Title: Danio rerio pdk3a, Protein-serine/threonine kinase

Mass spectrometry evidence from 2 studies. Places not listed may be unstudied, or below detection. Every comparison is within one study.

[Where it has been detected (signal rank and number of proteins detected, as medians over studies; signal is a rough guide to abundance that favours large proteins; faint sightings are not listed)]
- PAC2 cells [no. 1400 of 6400 (1 study)]
- sperm [no. 1400 of 4700 (1 study)]

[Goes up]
- day 28 (late stationary phase) vs day 4 (early exponential phase) — zebrafish PAC2 embryonic cell line cultured cells — 1.7× (n=3)